## Protein abundance in whole cells of the yeast Kluyveromyces marxianus [1-287 of 3455]

Kluyveromyces marxianus cells were grown in culture and lysed, and the pooled lysate was quantified by label-free mass spectrometry. Human reference proteins were spiked in at known amounts to estimate approximate absolute abundances. K. marxianus is a thermotolerant yeast usually described as Crabtree-negative, relying largely on respiration when oxygen is available.

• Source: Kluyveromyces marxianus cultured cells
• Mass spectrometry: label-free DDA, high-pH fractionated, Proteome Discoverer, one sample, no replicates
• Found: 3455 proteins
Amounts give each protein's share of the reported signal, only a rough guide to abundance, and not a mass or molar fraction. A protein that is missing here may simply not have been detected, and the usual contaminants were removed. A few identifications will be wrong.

• TEF – Elongation factor 1-alpha; 30000 ppm
• MET6 – 5-methyltetrahydropteroyltriglutamate homocysteine methyltransferase; 16000 ppm
• GAP3 – Glyceraldehyde-3-phosphate dehydrogenase; 12000 ppm
• AAC – ADP,ATP carrier protein; 11000 ppm
• ATP1 – ATP synthase subunit alpha; 10000 ppm
• ENO – Enolase; 9900 ppm
• TEF3 – Elongation factor 3; 9800 ppm
• EFT1 – Elongation factor 2; 9400 ppm
• RPL3 – 60S ribosomal protein L3; 8600 ppm
• RPS1 – 40S ribosomal protein S1; 8300 ppm
• PMA1 – Plasma membrane ATPase; 8100 ppm
• FBA1 – Fructose-bisphosphate aldolase; 6100 ppm
• ATP2 – ATP synthase subunit beta; 6000 ppm
• KLMA_60313 – 40S ribosomal protein S20; 6000 ppm
• RPS3 – 40S ribosomal protein S3; 5900 ppm
• SAH1 – Adenosylhomocysteinase; 5600 ppm
• rps13 – 40S ribosomal protein S18; 5500 ppm
• SSB – Heat shock protein SSB; 5300 ppm
• RPS6 – 40S ribosomal protein S6; 5200 ppm
• RPL8B – 60S ribosomal protein L8-B; 5200 ppm
• RPL16A – 60S ribosomal protein L16-A; 5000 ppm
• RPP0 – 60S acidic ribosomal protein P0; 5000 ppm
• SSA2 – Heat shock protein SSA2; 4900 ppm
• SHM2 – Serine hydroxymethyltransferase; 4900 ppm
• ACO2b – Aconitate hydratase, mitochondrial; 4800 ppm
• RPL21A – 60S ribosomal protein L21-A; 4600 ppm
• RPS16 – 40S ribosomal protein S16; 4600 ppm
• RPS14 – 40S ribosomal protein S14; 4600 ppm
• GND1 – 6-phosphogluconate dehydrogenase, decarboxylating; 4500 ppm
• RPL11 – 60S ribosomal protein L11; 4500 ppm
• RPL17B – Ribosomal_L22; 4400 ppm
• RPL14B – 60S ribosomal protein L14-B; 4300 ppm
• RPL6B – 60S ribosomal protein L6-B; 4300 ppm
• GAP1 – Glyceraldehyde-3-phosphate dehydrogenase; 4200 ppm
• RPL32 – 60S ribosomal protein L32; 4100 ppm
• RPL20B – 60S ribosomal protein L20; 4100 ppm
• RPS15 – 40S ribosomal protein S15; 4000 ppm
• RPL2 – 60S ribosomal protein L2; 4000 ppm
• RPS4B – 40S ribosomal protein S4; 4000 ppm
• MET17 – Protein MET17; 3900 ppm
• URA2 – Protein URA1; 3800 ppm
• FAS1 – Fatty acid synthase subunit beta; 3700 ppm
• PYK1 – Pyruvate kinase; 3700 ppm
• HSP82 – ATP-dependent molecular chaperone HSC82; 3700 ppm
• RPL26B – 60S ribosomal protein L26-B; 3600 ppm
• TEF4 – Eukaryotic elongation factor 1Bgamma; 3600 ppm
• RPL4B – 60S ribosomal protein L4-B; 3600 ppm
• PGK – Phosphoglycerate kinase; 3500 ppm
• RPS0 – 40S ribosomal protein S0; 3500 ppm
• RPS25B – 40S ribosomal protein S25; 3500 ppm
• RPL10 – 60S ribosomal protein L10; 3500 ppm
• POR1 – Mitochondrial outer membrane protein porin 1; 3500 ppm
• P63165ups – Small ubiquitin-related modifier 1 (Chain 1-97, N-terminal GST tag); 3400 ppm
• RPL27A – 60S ribosomal protein L27-A; 3300 ppm
• RPS8B – 40S ribosomal protein S8; 3200 ppm
• IDP2 – Isocitrate dehydrogenase; 3200 ppm
• RPL35B – 60S ribosomal protein L35; 3200 ppm
• ACC1 – Acetyl-CoA carboxylase; 3100 ppm
• GPM1 – Phosphoglycerate mutase; 3100 ppm
• FAS2 – Fatty acid synthase subunit alpha; 3000 ppm
• RPS5 – 40S ribosomal protein S5; 3000 ppm
• RPS7A – 40S ribosomal protein S7; 3000 ppm
• RPS17A – 40S ribosomal protein S17-B; 3000 ppm
• RPL10A – Ribosomal protein; 2900 ppm
• RPS24B – 40S ribosomal protein S24; 2900 ppm
• P00167ups – Cytochrome b5 (Chain 1-134, N-terminal His tag); 2900 ppm
• SSC1 – Heat shock protein SSC1; 2800 ppm
• GDH3 – Glutamate dehydrogenase; 2800 ppm
• RPL13A – 60S ribosomal protein L13; 2800 ppm
• CIT1 – Citrate synthase; 2700 ppm
• SSA3 – Heat shock protein SSA3; 2700 ppm
• ILV5 – Ketol-acid reductoisomerase, mitochondrial; 2700 ppm
• NDK1 – Nucleoside diphosphate kinase; 2700 ppm
• RPL12B – 60S ribosomal protein L12; 2600 ppm
• RPL19B – 60S ribosomal protein L19; 2500 ppm
• KLMA_50529 – HYALURONIC ACID-BINDING PROTEIN 4; 2500 ppm
• SSE1 – Heat shock protein homolog SSE1; 2500 ppm
• RPS2 – 40S ribosomal protein S2; 2500 ppm
• LPD1 – Dihydrolipoyl dehydrogenase; 2500 ppm
• HTB1 – Histone H2B; 2500 ppm
• TIF1 – ATP-dependent RNA helicase eIF4A; 2500 ppm
• HSP12 – 12 kDa heat shock protein; 2500 ppm
• IPP1 – Inorganic pyrophosphatase; 2400 ppm
• SFA1 – S-(hydroxymethyl)glutathione dehydrogenase; 2400 ppm
• RPS22 – 40S ribosomal protein S22; 2400 ppm
• TAL1 – Transaldolase; 2400 ppm
• ACT – Actin; 2300 ppm
• HHF1 – Histone H4; 2300 ppm
• RPL25 – Ribosomal protein L23; 2300 ppm
• CTT1 – Catalase; 2200 ppm
• CWP1 – Cell wall protein CWP1; 2200 ppm
• ASC1 – Guanine nucleotide-binding protein subunit beta-like; 2200 ppm
• P15559ups – NAD(P)H dehydrogenase [quinone] 1 (Chain 2-274); 2200 ppm
• P62937ups – Peptidyl-prolyl cis-trans isomerase A (Chain 1-165, N terminal His tag)- Homo sapiens (Human); 2200 ppm
• RPS12 – 40S ribosomal protein S12; 2100 ppm
• MIR1 – Mitochondrial phosphate carrier protein; 2100 ppm
• KLMA_20091 – 40S ribosomal protein S27; 2100 ppm
• PDC1 – Pyruvate decarboxylase; 2000 ppm
• RPL31 – 60S ribosomal protein L31-A; 2000 ppm
• RPL5 – 60S ribosomal protein L5; 2000 ppm
• TSA1 – Peroxiredoxin TSA1; 2000 ppm
• TKL1 – Transketolase; 2000 ppm
• RPL28 – Ribosomal_L18e super family; 1900 ppm
• HOM2 – Aspartate-semialdehyde dehydrogenase; 1900 ppm
• RPL15B – Ribosomal protein L15; 1900 ppm
• SAM2 – S-adenosylmethionine synthase; 1900 ppm
• KLMA_30365 – Putative pyridoxal reductase; 1900 ppm
• MDH1 – Malate dehydrogenase; 1800 ppm
• ubi3 – Ubiquitin-40S ribosomal protein S27a; 1800 ppm
• TPI1 – Triosephosphate isomerase; 1800 ppm
• RPL23B – 60S ribosomal protein L23; 1800 ppm
• KLMA_20590 – 60S acidic ribosomal protein P2-B; 1800 ppm
• EFB1 – Elongation factor 1-beta; 1800 ppm
• QCR2 – Cytochrome b-c1 complex subunit 2; 1800 ppm
• LSP1 – Sphingolipid long chain base-responsive protein LSP1; 1800 ppm
• RPS10A – 40S ribosomal protein S10-A; 1700 ppm
• FKS1 – 1,3-beta-glucan synthase component FKS1; 1700 ppm
• RPS28 – 40S ribosomal protein S28; 1700 ppm
• ADH2 – Alcohol dehydrogenase 2; 1700 ppm
• HSP60 – Heat shock protein 60; 1700 ppm
• CPR1 – Peptidyl-prolyl cis-trans isomerase; 1700 ppm
• COR1 – Cytochrome b-c1 complex subunit 1; 1600 ppm
• ARG1 – Argininosuccinate synthase; 1600 ppm
• IDP1 – Isocitrate dehydrogenase; 1600 ppm
• KLMA_20355 – 60S acidic ribosomal protein P2-alpha; 1600 ppm
• RPL34B – 60S ribosomal protein L34-B; 1600 ppm
• RPL33B – 60S ribosomal protein L33-B; 1600 ppm
• LYS21 – Homocitrate synthase; 1600 ppm
• IDH1 – Isocitrate dehydrogenase; 1600 ppm
• HYP2 – Eukaryotic translation initiation factor 5A; 1500 ppm
• P62988ups – Ubiquitin (Chain 1-76, N-terminal His tag); 1500 ppm
• INO1 – Inositol-3-phosphate synthase; 1500 ppm
• LSC2 – Succinate--CoA ligase; 1400 ppm
• PYC2 – Pyruvate carboxylase; 1400 ppm
• RPS26A – 40S ribosomal protein S26; 1400 ppm
• PDA1 – Pyruvate dehydrogenase E1 component subunit alpha; 1400 ppm
• IDH2 – Isocitrate dehydrogenase; 1400 ppm
• FUM1 – Fumarate hydratase; 1400 ppm
• RPL24 – 60S ribosomal protein L24; 1300 ppm
• SDH1 – Succinate dehydrogenase [ubiquinone] flavoprotein subunit, mitochondrial; 1300 ppm
• VAS1 – Valyl-tRNA synthetase; 1300 ppm
• RAG5 – Phosphotransferase; 1300 ppm
• OLA1 – Obg-like ATPase 1; 1300 ppm
• RAG2 – Glucose-6-phosphate isomerase; 1300 ppm
• RPL40B – Ubiquitin-60S ribosomal protein L40; 1300 ppm
• P02144ups – Myoglobin (Chain 2-154); 1300 ppm
• KLMA_80256 – Translationally-controlled tumor protein homolog; 1300 ppm
• NDI1 – Rotenone-insensitive NADH-ubiquinone oxidoreductase; 1200 ppm
• KGD1 – 2-oxoglutarate dehydrogenase E1 component; 1200 ppm
• RPL9B – 60S ribosomal protein L9-B; 1200 ppm
• RPS29 – 40S ribosomal protein S29; 1200 ppm
• SNZ3 – Probable pyridoxine biosynthesis protein SNZ3; 1200 ppm
• MES1 – Methionyl-tRNA synthetase; 1200 ppm
• BFR1 – Nuclear segregation protein BFR1; 1200 ppm
• QCR7 – Cytochrome b-c1 complex subunit 7; 1200 ppm
• PIL1 – Sphingolipid long chain base-responsive protein PIL1; 1200 ppm
• ADH1 – Alcohol dehydrogenase 1; 1100 ppm
• CYCK – Cytochrome c; 1100 ppm
• atpH – ATP synthase subunit 5; 1100 ppm
• ILS1 – Isoleucyl-tRNA synthetase; 1100 ppm
• GUS1 – Glutamyl-tRNA synthetase; 1100 ppm
• SER3 – D-3-phosphoglycerate dehydrogenase; 1000 ppm
• ASN1 – Asparagine synthetase [glutamine-hydrolyzing] 1; 1000 ppm
• TIF32 – Eukaryotic translation initiation factor 3 subunit A; 1000 ppm
• MET5 – Sulfite reductase; 1000 ppm
• NIP1 – Eukaryotic translation initiation factor 3 subunit C; 1000 ppm
• ATP4 – ATP synthase subunit 4; 1000 ppm
• KRS1 – Lysine--tRNA ligase; 1000 ppm
• GRS1 – Glycyl-tRNA synthetase 1; 1000 ppm
• HTA1 – Histone H2A; 990 ppm
• MPG1 – Mannose-1-phosphate guanyltransferase; 980 ppm
• RTN1 – Reticulon-like protein; 970 ppm
• GLT1 – Glutamate synthase; 950 ppm
• GLN1 – Glutamine synthetase; 900 ppm
• RPL38 – 60S ribosomal protein L38; 900 ppm
• PAB1 – Polyadenylate-binding protein; 900 ppm
• ACS2 – Acetyl-coenzyme A synthetase; 900 ppm
• ARG5,6 – Protein ARG5; 890 ppm
• P12081ups – Histidyl-tRNA synthetase, cytoplasmic (Chain 1-509, C terminal His tag); 890 ppm
• MET10 – Sulfite reductase; 890 ppm
• ADE3 – C-1-tetrahydrofolate synthase; 880 ppm
• THS1 – Threonyl-tRNA synthetase; 870 ppm
• RCF2 – Altered inheritance rate of mitochondria protein 38; 870 ppm
• TUF1 – Elongation factor Tu; 870 ppm
• SOD1 – Superoxide dismutase; 830 ppm
• ATP7 – ATP synthase subunit d, mitochondrial; 820 ppm
• ARB1 – ABC transporter ATP-binding protein ARB1; 820 ppm
• GCD11 – Eukaryotic translation initiation factor 2 subunit gamma; 820 ppm
• LYS1 – Saccharopine dehydrogenase; 810 ppm
• GSP1 – GTP-binding nuclear protein; 810 ppm
• ADE5,7 – Bifunctional purine biosynthetic protein ADE5; 810 ppm
• NSR1 – Nuclear localization sequence-binding protein; 810 ppm
• DED1 – ATP-dependent RNA helicase DED1; 800 ppm
• MSC1 – Meiotic sister chromatid recombination protein 1; 790 ppm
• PIR1 – Cell wall mannoprotein HSP150; 790 ppm
• HHT1 – Histone H3; 790 ppm
• MET3 – Sulfate adenylyltransferase; 780 ppm
• SCP160 – Protein SCP160; 770 ppm
• CDS1 – Phosphatidate cytidylyltransferase; 760 ppm
• PRX1b – Mitochondrial peroxiredoxin PRX1; 760 ppm
• LSC1 – Succinate--CoA ligase; 760 ppm
• PRT1 – Eukaryotic translation initiation factor 3 subunit B; 750 ppm
• EGD2 – Nascent polypeptide-associated complex subunit alpha; 750 ppm
• SDH2 – Succinate dehydrogenase [ubiquinone] iron-sulfur subunit, mitochondrial; 740 ppm
• GRP78 – 78 kDa glucose-regulated protein homolog; 740 ppm
• COX5A – Cytochrome c oxidase polypeptide 5A; 740 ppm
• ADK1 – Adenylate kinase; 740 ppm
• EGD1 – Nascent polypeptide-associated complex subunit beta; 730 ppm
• ALA1 – Alanine--tRNA ligase; 730 ppm
• GAS1 – 1,3-beta-glucanosyltransferase; 730 ppm
• CPA2 – Carbamoyl-phosphate synthase arginine-specific large chain; 730 ppm
• ARF1 – ADP-ribosylation factor; 730 ppm
• CYS4 – Cystathionine beta-synthase; 720 ppm
• ADH4b – Alcohol dehydrogenase 4; 720 ppm
• CHC1 – Clathrin heavy chain; 710 ppm
• TRX2 – Thioredoxin; 710 ppm
• PDB1 – Pyruvate dehydrogenase E1 component subunit beta; 710 ppm
• SEC53 – Phosphomannomutase; 710 ppm
• BMH2 – Protein BMH2; 700 ppm
• LAT1 – Acetyltransferase component of pyruvate dehydrogenase complex; 700 ppm
• ECM33 – Cell wall protein ECM33; 700 ppm
• NHP6 – Non-histone chromosomal protein 6; 690 ppm
• ADE13 – Adenylosuccinate lyase; 690 ppm
• NDE1 – External NADH-ubiquinone oxidoreductase 1; 680 ppm
• NOP1 – rRNA 2'-O-methyltransferase fibrillarin; 670 ppm
• GUA1 – GMP synthase; 670 ppm
• SWI6 – Regulatory protein SWI6; 670 ppm
• DUG1 – Cys-Gly metallodipeptidase DUG1; 670 ppm
• DPS1 – Aspartyl-tRNA synthetase; 660 ppm
• BAT1 – Branched-chain-amino-acid aminotransferase; 660 ppm
• CDC60 – Leucyl-tRNA synthetase; 660 ppm
• NOP56 – Nucleolar protein 56; 640 ppm
• ADE17 – Bifunctional purine biosynthesis protein ADE17; 640 ppm
• ALD4 – Potassium-activated aldehyde dehydrogenase; 630 ppm
• RPL44 – Uncharacterized protein; 620 ppm
• YRA1 – RRM domain-containing protein; 610 ppm
• SSZ1 – Ribosome-associated complex subunit SSZ1; 610 ppm
• SFC1 – Succinate/fumarate mitochondrial transporter; 610 ppm
• ATP3 – ATP synthase subunit gamma; 610 ppm
• KLMA_70391 – Uncharacterized protein; 590 ppm
• TIF5 – Eukaryotic translation initiation factor 5; 580 ppm
• RPL30 – 60S ribosomal protein L30; 580 ppm
• CDC48 – Cell division control protein 48; 580 ppm
• OM45 – Uncharacterized protein; 580 ppm
• NOP58 – Nucleolar protein 58; 580 ppm
• VMA1 – V-type proton ATPase catalytic subunit A; 570 ppm
• DAK1 – Dihydroxyacetone kinase 1; 560 ppm
• RHO1 – GTP-binding protein Rho1; 560 ppm
• EMC1 – DUF1620 super family; 550 ppm
• AHP1 – Peroxiredoxin; 550 ppm
• ADH6 – NADP-dependent alcohol dehydrogenase 6; 540 ppm
• HTZ1 – Histone H2A; 540 ppm
• PFK2 – ATP-dependent 6-phosphofructokinase; 530 ppm
• MCR1 – NADH-cytochrome b5 reductase; 530 ppm
• CLU1 – Clustered mitochondria protein homolog; 530 ppm
• LEU1 – 3-isopropylmalate dehydratase; 530 ppm
• FUN12 – Eukaryotic translation initiation factor 5B; 530 ppm
• IMD4 – Inosine-5'-monophosphate dehydrogenase; 520 ppm
• GGC1 – Putative mitochondrial carrier protein YHM1/SHM1; 520 ppm
• ILV3 – Dihydroxy-acid dehydratase; 520 ppm
• VPS29 – Vacuolar protein sorting-associated protein 29; 520 ppm
• FRA1 – Putative Xaa-Pro aminopeptidase; 520 ppm
• LYS9 – Saccharopine dehydrogenase; 510 ppm
• TOM70 – Mitochondrial import receptor subunit TOM70; 510 ppm
• PDI1 – Protein disulfide-isomerase; 500 ppm
• CRP1 – Uncharacterized protein YHR146W; 490 ppm
• CYT1 – Cytochrome c1; 490 ppm
• XYL1 – NAD(P)H-dependent D-xylose reductase; 490 ppm
• TIF11 – Eukaryotic translation initiation factor 1A; 480 ppm
• GUT2 – Glycerol-3-phosphate dehydrogenase; 480 ppm
• THR4 – Threonine synthase; 480 ppm
• PRC1 – Carboxypeptidase; 480 ppm
• ILV2 – Acetolactate synthase; 470 ppm
• LYS12 – Homoisocitrate dehydrogenase; 470 ppm
• MET13 – Methylenetetrahydrofolate reductase; 470 ppm
• RLI1 – Translation initiation factor RLI1; 470 ppm
• GLN4 – Glutaminyl-tRNA synthetase; 460 ppm
• SUI3 – Eukaryotic translation initiation factor 2 subunit beta; 460 ppm
• ZUO1 – Zuotin; 450 ppm
• UGP1 – UTP--glucose-1-phosphate uridylyltransferase; 450 ppm
• AAT2 – Aspartate aminotransferase; 440 ppm
• COX12 – Cytochrome c oxidase subunit; 440 ppm
• FET3 – Iron transport multicopper oxidase FET3; 440 ppm
• MIA40 – Mitochondrial intermembrane space import and assembly protein 40; 440 ppm
• SEC14 – SEC14 cytosolic factor; 440 ppm
• ZWF – Glucose-6-phosphate 1-dehydrogenase; 430 ppm
• YOP1 – Protein YOP1; 420 ppm

Among the most abundant proteins are the mitochondrial ADP/ATP carrier, the ATP synthase alpha and beta subunits and mitochondrial aconitase. Their presence points to active respiratory metabolism. Ribosomal proteins and translation elongation factors are strongly represented, together with glycolytic glyceraldehyde-3-phosphate dehydrogenase, enolase and aldolase.